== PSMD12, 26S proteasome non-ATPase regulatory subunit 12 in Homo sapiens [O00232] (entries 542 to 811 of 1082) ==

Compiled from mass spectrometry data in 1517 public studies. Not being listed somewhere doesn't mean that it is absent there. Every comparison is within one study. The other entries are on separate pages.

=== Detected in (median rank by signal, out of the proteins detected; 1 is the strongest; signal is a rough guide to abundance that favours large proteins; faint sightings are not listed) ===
THP-1 cells (Homo sapiens with Mycobacterium marinum); #840 of 3100 (1 study)
A2780 cells; #1200 of 6100 (4 studies, 900 to 1300)
hepatocyte-like cells; #870 of 3300 (1 study)
HPAF-II cells; #790 of 2700 (3 studies, 610 to 910)
kidney tubulointerstitium; #1300 of 6800 (1 study)
HMC3 cells; #1400 of 8100 (2 studies, 360 to 2400)
SNU-387 cells; #1200 of 6300 (2 studies, 940 to 1500)
esophageal epithelium; #770 of 2500 (1 study)
ES-2 cells; #1100 of 4800 (1 study)
chorionic villi; #600 of 1500 (1 study)
breast tumor; #980 of 4100 (7 studies, 720 to 1800)
LGG275 astrocytoma cells; #1100 of 5300 (1 study)
JSQ-3 cells; #880 of 3300 (1 study)
semen; #650 of 1800 (1 study)
MKN cells; #730 of 2200 (1 study)
diffuse intrinsic pontine glioma cells; #790 of 2600 (1 study)
neuroepithelial stem cells; #880 of 3200 (1 study)
Huh7 xenograft tumor (Homo sapiens with Mus musculus); #1000 of 4400 (1 study)
iPSC-derived neural stem cells; #600 of 1500 (1 study)
786-O cells; #680 of 1900 (2 studies, 660 to 700)
bronchial epithelial cells; #950 of 3700 (3 studies, 820 to 1200)
induced regulatory T cells; #920 of 3500 (1 study)
pancreatic duct-like organoids; #1100 of 5200 (2 studies, 1100 to 1200)
HD-MB03 cells; #1000 of 4300 (2 studies, 870 to 1200)
bronchial epithelial cells (Homo sapiens with Severe acute respiratory syndrome-related coronavirus); #1200 of 5400 (1 study)
RT-112 cells; #800 of 2600 (2 studies, 560 to 1000)
peripheral blood leukemia cells; #1200 of 5600 (3 studies, 1100 to 1300)
CD34+ bone marrow cells; #1000 of 4100 (1 study)
blood platelets; #800 of 2600 (4 studies, 320 to 1300)
iPSC-derived macrophages; #1100 of 4500 (4 studies, 490 to 1400)
bronchoalveolar lavage fluid; #900 of 3200 (2 studies, 690 to 1100)
white matter; #960 of 3600 (3 studies, 690 to 1300)
bile duct; #1100 of 4600 (1 study)
craniopharyngioma; #960 of 3600 (1 study)
embryo; #550 of 1200 (1 study)
HLE-B3 cells; #1100 of 4600 (1 study)
RH36 cells; #1000 of 4300 (1 study)
bone marrow mesenchymal progenitor cells; #950 of 3500 (1 study)
LNCaP-abl cells; #700 of 1900 (1 study)
high-grade glioma; #950 of 3500 (2 studies, 680 to 1200)
right ventricle myocardium; #830 of 2600 (1 study)
left ventricle; #1100 of 5000 (5 studies, 820 to 1900)
skin fibroblasts; #1000 of 4100 (9 studies, middle half 770 to 1300)
B-ALL cells; #690 of 1800 (1 study)
HEK293T cells (Homo sapiens with Severe acute respiratory syndrome coronavirus 2); #1200 of 5200 (1 study)
SGBS preadipocytes; #830 of 2600 (1 study)
tumor interstitial fluid; #770 of 2200 (1 study)
bronchial epithelial cells (Homo sapiens with Severe acute respiratory syndrome coronavirus 2); #1200 of 5400 (1 study)
left atrial appendage; #760 of 2200 (1 study)
iPSC-derived cardioids; #1100 of 4600 (1 study)
cortical neurons; #760 of 2200 (1 study)
hCMEC/D3 cells; #1200 of 5500 (2 studies, 810 to 1600)
mitral valve; #890 of 3000 (1 study)
SK-N-SH cells; #940 of 3300 (1 study)
BPH1 cells; #650 of 1600 (1 study)
SF188 cells; #860 of 2800 (1 study)
peripheral blood AML blasts; #1200 of 5500 (1 study)
intrahepatic cholangiocarcinoma cell lines; #850 of 2700 (1 study)
CD3+ T cells; #920 of 3100 (1 study)
MOLM-13 cells; #1200 of 4800 (4 studies, 830 to 1400)
D283 Med cells; #1600 of 9600 (1 study)
T2 cells; #1100 of 4700 (1 study)
Capan-2 cells; #820 of 2400 (3 studies, 600 to 880)
SUIT-2 cells; #790 of 2300 (2 studies, 780 to 800)
colon goblet cells; #1400 of 6800 (1 study)
tumor; #1300 of 6200 (1 study)
epidermis; #760 of 2100 (2 studies, 610 to 910)
platelets; #990 of 3500 (5 studies, 810 to 1500)
teratoma; #980 of 3400 (1 study)
temporal artery; #1100 of 4200 (1 study)
pancreatic neuroendocrine neoplasm; #1400 of 7000 (1 study)
IGROV1 cells; #1200 of 5200 (1 study)
kidney cortex; #1100 of 4600 (2 studies, 1100 to 1200)
bone marrow stromal stem cells; #1000 of 3700 (1 study)
seminal plasma; #470 of 780 (1 study)
HaCaT cells; #960 of 3200 (8 studies, middle half 900 to 990)
liver; #1200 of 4800 (18 studies, middle half 1100 to 1400)
CD8+ T cell clones; #910 of 2800 (1 study)
H1688 cells; #790 of 2200 (1 study)
NIH:OVCAR-3 cells; #1200 of 4900 (1 study)
pancreatic islets; #1200 of 4700 (3 studies, 970 to 1300)
Hs 766T cells; #830 of 2400 (2 studies, 820 to 850)
LN-18 cells; #810 of 2300 (1 study)
regulatory T cells; #950 of 3100 (1 study)
conventional CD4+ T cells; #940 of 3000 (1 study)
prostate cancer organoids; #1400 of 7100 (1 study)
stem cell-derived cardiomyocyte aggregates; #1100 of 4000 (1 study)
skin; #1000 of 3400 (11 studies, middle half 900 to 1100)
exocrine pancreas; #1300 of 5800 (2 studies, 990 to 1600)
adrenal gland; #1400 of 6300 (3 studies, 1000 to 1400)
dorsolateral prefrontal cortex; #920 of 2800 (1 study)
pancreatic tumor epithelium; #980 of 3200 (1 study)
differentiated neurons; #980 of 3200 (1 study)
UMRC-2 cells; #850 of 2400 (1 study)
colon organoids; #1000 of 3300 (3 studies, 980 to 1000)
transplanted colon organoids; #1200 of 4700 (1 study)
HEL cells; #1300 of 5500 (1 study)
cardiac microtissue; #1000 of 3300 (1 study)
RERF-LC-KJ cells; #1000 of 3300 (1 study)
right atrial appendage; #1100 of 3900 (1 study)
skin tumor; #1400 of 6500 (1 study)
CD8+ T cells; #910 of 2600 (3 studies, 560 to 1200)
breast; #1200 of 4200 (4 studies, 700 to 1300)
pancreatic ductal adenocarcinoma xenograft (Homo sapiens with Mus musculus); #940 of 2800 (1 study)
BEAS-2B cells; #890 of 2500 (3 studies, 540 to 1200)
menstrual blood-derived mesenchymal stem cells; #640 of 1300 (1 study)
blood neutrophils; #1100 of 3800 (9 studies, middle half 770 to 1200)
pancreatic tumor; #1300 of 5100 (4 studies, 1200 to 1400)
peripheral blood leukocytes; #1100 of 4100 (1 study)
SQ20B cells; #1000 of 3200 (1 study)
differentiated SH-SY5Y cells; #650 of 1300 (1 study)
EBC-1 cells; #1300 of 5000 (2 studies)
glioblastoma tumor; #1000 of 3100 (1 study)
acute myeloid leukemia cells; #1200 of 4300 (1 study)
pelvis; #1300 of 5400 (1 study)
primary hepatocytes; #1300 of 4900 (3 studies, 940 to 1400)
thrombus; #640 of 1200 (1 study)
olfactory bulb; #1000 of 3000 (2 studies, 920 to 1100)
left ventricle myocardium; #960 of 2700 (2 studies, 810 to 1100)
heart left ventricle; #1200 of 4300 (4 studies, 860 to 1700)
CHME3 cells; #1100 of 3800 (1 study)
vertebra; #1400 of 5700 (1 study)
bone marrow leukemic blasts; #860 of 2200 (1 study)
HK-2 cells (Homo sapiens with Severe acute respiratory syndrome coronavirus 2); #1200 of 4300 (1 study)
lung; #1200 of 4000 (8 studies, middle half 1100 to 1500)
endometrium; #1200 of 4000 (1 study)
heart; #1100 of 3500 (4 studies, 770 to 1300)
adipose tissue mast cells; #1000 of 3000 (1 study)
monocytes; #1000 of 2900 (4 studies, 470 to 1500)
colon; #1200 of 4300 (8 studies, middle half 1100 to 1400)
peripheral blood mononuclear cells; #1400 of 5900 (5 studies, 890 to 1800)
foreskin fibroblasts; #1000 of 3000 (3 studies, 860 to 1100)
Burkitt lymphoma tumor; #1300 of 4900 (1 study)
placenta; #760 of 1600 (3 studies, 590 to 1700)
honeycomb cyst airway; #1100 of 3500 (1 study)
ocular surface; #760 of 1600 (1 study)
SiHa cells (Homo sapiens with Human papillomavirus type 16); #1200 of 3900 (1 study)
pancreas; #1100 of 3600 (6 studies, 1100 to 1300)
carotid atherosclerotic plaque; #1300 of 4400 (1 study)
prostate tumor orthograft (Homo sapiens with Mus musculus); #1100 of 3000 (1 study)
tear fluid; #1000 of 2700 (6 studies, 540 to 1200)
hepatocyte spheroids; #1100 of 3200 (3 studies, 750 to 1300)
HK-2 cells; #1300 of 4600 (2 studies, 960 to 1700)
chronic lymphocytic leukemia cells; #1200 of 3800 (3 studies, 710 to 2400)
intermediate monocytes; #1300 of 4100 (1 study)
monocyte-derived macrophages; #1300 of 4300 (9 studies, middle half 990 to 1600)
CFPAC-1 cells; #930 of 2200 (2 studies, 840 to 1000)
olfactory mucosa; #1100 of 3300 (1 study)
bile; #900 of 2000 (2 studies, 860 to 940)
BT12 cells; #970 of 2400 (1 study)
esophagus; #1200 of 3400 (5 studies, 290 to 1500)
HCC38 cells; #620 of 960 (1 study)
hepatocytes; #1200 of 3500 (7 studies, 970 to 1400)
patient-derived glioblastoma cells; #1300 of 4100 (1 study)
pancreatic ductal adenocarcinoma cells; #760 of 1400 (1 study)
3D bone model; #1200 of 3300 (1 study)
colorectal tumor; #1300 of 4000 (5 studies, 880 to 1400)
SU-DIPGXIII cells; #1000 of 2600 (1 study)
frontal lobe; #1100 of 3000 (1 study)
CaOV3 cells; #1400 of 5000 (1 study)
CuFi-5 cells; #1200 of 3700 (1 study)
paraganglioma; #1200 of 3500 (1 study)
TIG-3 cells; #1700 of 6700 (1 study)
jejunal enteroids; #1700 of 6700 (1 study)
air-liquid interface bronchial epithelial cultures (Homo sapiens with Rhinovirus C); #900 of 1900 (1 study)
substantia nigra; #1500 of 5000 (2 studies, 1200 to 1700)
adipose-derived stem cells; #1100 of 3100 (1 study)
thyroid gland; #1300 of 4100 (2 studies)
kidney organoids; #1300 of 3800 (2 studies, 1100 to 1500)
OMM2.3 cells; #1200 of 3300 (1 study)
monocyte-derived dendritic cells; #950 of 2100 (1 study)
sputum; #970 of 2200 (2 studies, 300 to 1600)
skin mast cells; #1100 of 2900 (1 study)
Mast97 cells; #1900 of 8700 (1 study)
skull; #1300 of 4200 (2 studies, 1300 to 1400)
myocardium; #1100 of 2800 (1 study)
brown adipocytes; #1200 of 3100 (1 study)
appendix; #940 of 2000 (1 study)
HFE145 cells; #1000 of 2400 (1 study)
mammary xenograft tumor (Homo sapiens with Mus musculus); #1900 of 8100 (1 study)
urinary bladder; #1200 of 3100 (2 studies, 760 to 1600)
OMM2.5 cells; #1200 of 3400 (1 study)
skeletal muscle; #1100 of 2600 (12 studies, middle half 920 to 1400)
skeletal muscle fibers; #1000 of 2300 (6 studies, 630 to 1100)
tumor-associated macrophages; #1400 of 4700 (2 studies, 620 to 2300)
ovarian carcinoma; #1400 of 4400 (1 study)
MD55A3 cells; #1900 of 7700 (1 study)
intervertebral disc (Homo sapiens with Mycobacterium tuberculosis); #800 of 1400 (1 study)
rectal cancer; #1400 of 4000 (1 study)
PANC-1 and stellate cell co-culture; #1000 of 2200 (1 study)
occipital artery; #1400 of 4200 (1 study)
brain; #1500 of 4700 (5 studies, 1100 to 2200)
visceral adipose tissue; #1100 of 2400 (2 studies, 610 to 1500)
OVSAHO cells; #1500 of 5000 (1 study)
amniotic fluid cells; #1100 of 2700 (1 study)
intervertebral disc; #820 of 1400 (1 study)
H1944 cells; #1100 of 2700 (1 study)
adrenal medulla; #1100 of 2400 (1 study)
MDA-MB-436 cells; #900 of 1600 (1 study)
dermis; #1100 of 2500 (2 studies, 920 to 1300)
cerebral cortex; #1600 of 5500 (5 studies, 1100 to 4100)
KCNR cells; #2100 of 8700 (1 study)
MAST109 cells; #2100 of 8700 (1 study)
gingival fibroblasts (Homo sapiens with Human alphaherpesvirus 1); #1600 of 5200 (1 study)
sonicate fluid; #1200 of 2700 (1 study)
fibroblastic foci; #1200 of 2700 (1 study)
anterior lens capsule; #1600 of 5500 (1 study)
vertebra bone marrow; #1700 of 5400 (1 study)
NCH82 cells; #1200 of 2600 (1 study)
HFF-1 cells (Homo sapiens with Monkeypox virus); #1200 of 3000 (1 study)
myotubes; #1100 of 2500 (3 studies, 530 to 1300)
kidney; #1400 of 3600 (6 studies, 1100 to 2000)
middle temporal gyrus; #1300 of 3200 (1 study)
ileum; #1400 of 3500 (1 study)
colon mucosa; #1400 of 3700 (4 studies, 970 to 1600)
endometrial stromal cells; #820 of 1300 (1 study)
macrophages; #1400 of 3600 (2 studies, 1100 to 1700)
H292 cells; #950 of 1700 (1 study)
KURAMOCHI cells; #1700 of 5100 (1 study)
cerebellum; #1400 of 3700 (5 studies, 1400 to 2100)
bone marrow plasma cells; #1600 of 4900 (2 studies, 1200 to 2000)
mural thrombus; #980 of 1700 (1 study)
lung adenocarcinoma cells; #2000 of 7100 (2 studies, 1200 to 2700)
umbilical cord blood; #1100 of 2200 (1 study)
MKN45 cells; #1200 of 2400 (1 study)
C1R cells; #1100 of 2200 (1 study)
sensorimotor cortex; #1300 of 3200 (1 study)
pelvis bone marrow; #1800 of 5500 (1 study)
VM-Cub-1 cells; #1200 of 2400 (1 study)
nasal secretions; #900 of 1400 (1 study)
skull bone marrow; #1600 of 4300 (1 study)
ovary; #1500 of 3600 (2 studies, 1200 to 1700)
HepaRG cells; #1100 of 2200 (3 studies, 1100 to 1300)
gastric tumor tissue; #940 of 1500 (1 study)
aortic smooth muscle cells; #1800 of 5300 (1 study)
pancreatic tumor stroma; #1100 of 1900 (1 study)
premotor cortex; #1500 of 3700 (1 study)
CD8+ CAR-T cells; #2000 of 6400 (1 study)
exocrine pancreas parenchyma; #1200 of 2500 (1 study)
meninges; #1300 of 2800 (2 studies, 1000 to 1600)
proximal tubular epithelial cells; #2000 of 6400 (1 study)
placental villi; #1400 of 3200 (1 study)
femoral artery; #1500 of 3600 (1 study)
stem cell-derived islets; #1700 of 4700 (1 study)
metastatic pancreatic ductal adenocarcinoma tumor; #2100 of 7000 (1 study)
surgical drain fluid; #1000 of 1700 (1 study)
IMR-32 cells; #1400 of 3200 (1 study)
meningioma; #1200 of 2100 (1 study)
interventricular septum; #1900 of 5400 (1 study)
soleus muscle; #1700 of 4700 (2 studies, 710 to 2700)
NUGC-4 cells; #1200 of 2300 (1 study)
thyroid; #1100 of 1900 (1 study)
amygdala; #1000 of 1700 (1 study)
HCA2 fibroblasts; #1100 of 2000 (1 study)
circulating osteoprogenitor cells; #1400 of 2900 (1 study)
jejunal enterocytes; #2100 of 6200 (1 study)
subcutaneous adipose tissue; #1600 of 3900 (3 studies, 530 to 1900)
placental villi (Homo sapiens with Zika virus); #1500 of 3200 (1 study)
nasal epithelium ALI culture (Homo sapiens with Severe acute respiratory syndrome coronavirus 2); #1700 of 4300 (1 study)
gastric tumor tissue immune cells; #1100 of 1600 (1 study)
nasal epithelium ALI culture; #1700 of 4300 (1 study)
HBLAK cells; #1300 of 2400 (1 study)
H1975 cells; #1500 of 3000 (1 study)
lymph node; #1200 of 2000 (1 study)
OV231 cells; #2300 of 7200 (1 study)
K029A cells; #2200 of 6600 (1 study)
brainstem; #1700 of 4000 (1 study)
Huh7 cells (Homo sapiens with Poliovirus); #1200 of 1800 (1 study)
alveolar type 2 epithelial cells; #1400 of 2600 (1 study)
brainstem organoids; #1500 of 3000 (1 study)